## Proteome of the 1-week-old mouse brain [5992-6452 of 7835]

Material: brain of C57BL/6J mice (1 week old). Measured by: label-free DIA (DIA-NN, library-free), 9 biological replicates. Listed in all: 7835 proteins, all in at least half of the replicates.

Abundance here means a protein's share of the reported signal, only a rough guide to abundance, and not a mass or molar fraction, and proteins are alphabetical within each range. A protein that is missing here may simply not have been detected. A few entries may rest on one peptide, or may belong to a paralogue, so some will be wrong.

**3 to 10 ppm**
2310061I04Rik
4930544G11Rik
Aatk
Abca2
Abcc1
Abhd5
Acap3
Acvr1
Adam17
Adcy2
Adcy8
Afap1l2
Aff4
Afg1l
Ahnak2
Ankhd1
Ankrd44
Ankrd49
Ankzf1
Ano10
Ap1ar
Arap1
Arhgap17
Arhgap31
Armcx2
Arnt2
Asic2
Asphd2
Atp11c
Atp6v1b1
Atraid
Aup1
Bag3
Bcap29
Bcl2
Bcl9l
Bms1
Bnip2
Bok
Bola3
Bptf
Brinp3
Brms1l
C1qb
C1qc
C1ql3
C2cd2
Cachd1
Cacng7
Calcoco1
Camkmt
Capg
Cartpt
Cbarp
Ccdc127
Ccdc167
Ccdc85c
Ccdc97
Ccn3
Ccnh
Ccnt1
Cd276
Cd2ap
Cdc37l1
Cdk6
Cep131
Cep43
Cetn1
Cetn3
Chac2
Chchd10
Chlsn
Chst2
Ciao2a
Cldn3
Clmp
Cmc1
Cmss1
Cnot4
Cnst
Coa5
Colec12
Cox11
Crabp2
Crbn
Csf1r
Ctu1
Cul9
Cyct
Cyp2s1
Dact3
Daglb
Dbndd2
Dcaf1
Dcaf11
Dcaf5
Dcun1d2
Dcxr
Ddhd2
Dera
Dgat1
Dgkb
Dgkg
Dgkq
Dhps
Diaph2
Dkk3
Dlgap2
Dnajc17
Dnlz
Dph2
Dpp7
Dpy19l3
Dpyd
Dtnb
Eloa
Entpd5
Ercc2
Ercc4
Esam
Esrrg
Exd2
Exosc1
Exosc3
Ext2
F8a1
Fadd
Fam151b
Fat2
Fbxl2
Fbxo4
Fbxo45
Fbxo6
Fbxo7
Fchsd1
Fdx2
Fermt3
Fgb
Fgf1
Fgfr1op2
Fhit
Fmn2
Folh1
Foxj3
Frem2
Frmd8
Fzd7
Galnt17
Gbp7
Gc
Gdpd5
Gemin6
Glrx2
Gm10033
Gnl3
Gon7
Gpatch8
Gpc2
Gpc5
Gpr37
Gramd1a
Grb14
Grid2
Grk3
Grm1
Gsdmd
Gstt3
Gtf2h4
Hapln4
Hcls1
Hexd
Hira
Hmgn3
Hycc2
Ibtk
Ifitm2
Ift70b
Igfbp4
Ikbkg
Il6st
Inf2
Inpp5j
Ints10
Ints8
Ints9
Ipo8
Iqsec3
Jam2
Jph4
Jtb
Kat7
Kcnj3
Kcnk1
Kctd10
Kctd3
Kctd4
Klhl11
Kndc1
Ldlr
Lgals9
Limk2
Lipe
Lpcat4
Lrrc4c
Lrrtm1
Ltbp4
Maco1
Map4k1
Map7
Mapkapk2
Mars2
Max
Mbd2
Mcl1
Mcoln1
Meaf6
Med14
Med15
Med22
Med23
Med4
Mepce
Met
Mettl1
Mex3a
Mkln1
Mmp14
Morc2a
Mre11
Mrpl57
Mterf2
Mtpap
Mtus2
Myo16
Myo5b
Myo9b
Myt1l
Naaa
Nap1l5
Nat14
Nat8l
Nbr1
Ncoa1
Ncoa7
Ndfip2
Neurod6/Neurod1/Neurod2
Nfkbib
Ngb
Niban1
Nkain1
Nle1
Nob1
Nol10
Nop10
Nop14
Nop9
Npdc1
Nt5m
Ntng2
Ntpcr
Nyap2
Oard1
Odf2
Or6n2
Ormdl1
Osbpl10
Otub2
P0C913, Overexpressed in colon carcinoma 1 protein homolog
P2ry12
Pabir1
Pabpc6
Padi2
Paqr4
Paqr9
Pde1c
Pdp2
Pgap4
Pgm5
Phactr4
Pi4kb
Pik3cd
Pikfyve
Pip5k1a
Pitpnm3
Plekhf1
Plg
Plod1
Plpp6
Pomp
Pop1
Pou3f3/Pou3f4
Ppef2
Ppp1r37
Ppp2r2c
Prpf18
Prpf40b
Prrt3
Prune2
Ptcd2
Ptprt
Pum3
Pus1
Pycr1
Q80WR5, UPF0688 protein C1orf174 homolog
Q922M7, Ashwin
Q9D937, Uncharacterized protein C11orf98 homolog
R3hcc1
Rab11a
Rab11fip2
Rab3il1
Ralgps1
Ralgps2
Rasal2
Rasip1
Rbm4b
Rcbtb2
Rchy1
Rdh10
Recql
Renbp
Rexo4
Rfc3
Rftn2
Rgs12
Rilpl1
Rimbp2
Rims2
Riok3
Riox1
Rmnd1
Rnaseh2a
Rnaseh2b
Rnaseh2c
Rnasel
Rnd3
Rnf170
Rnf185
Rnf25
Rnf31
Rpgr
Rpp38
Rrp1b
Rspry1
Rtn4ip1
Rxra
S100a1
Samd4a
Samd4b
Sat2
Scaf4
Scly
Scrn3
Selenow
Sephs2
Setd1a
Sgf29
Sgsh
Sh2d3c
Sh2d5
Sh3bp2
Sh3d19
Sh3pxd2a
Shisa4
Sidt1
Slc20a1
Slc25a29
Slc30a6
Slc35c1
Slc35g2
Slc4a1ap
Slc7a2
Smarcad1
Smg9
Smn1
Snx13
Snx32
Snx8
Soat1
Speg
Srcap
Srd5a3
Srrm4
Ss18l1
Ssh2
Ssx2ip
Stk3
Stx18
Surf1
Susd2
Syt17
Taf5l
Tbc1d4
Tbc1d7
Tbp
Tcf20
Tfb1m
Th
Them6
Tiam2
Timm21
Timp2
Tma16
Tmcc3
Tmed1
Tmeff2
Tmem205
Tmem223
Tmem50a
Tnfrsf21
Tom1l1
Top2a
Tpgs1
Tppp2
Trim24
Trim25
Trim31
Trim36
Triobp
Trmt10c
Trmt1l
Trub1
Tshz1
Tspan14
Ttc21b
Tut4
Tvp23b
Tyw1
Uaca
Ubap1
Ube2b
Ubr2
Uck2
Uhrf1
Unk
Uqcc5
Usp2
Usp25
Vmn2r97
Vps37a
Vrk3
Vstm2l
Wac
Wdcp
Wdr3
Wdr36
Wdr4
Wdr55
Wdr81
Xpc
Xpr1
Yeats4
Yif1a
Zbtb20
Zdhhc21
Zfp37
Zfr2
Zmynd11
Znf593
Znf652
Znf865
Znfx1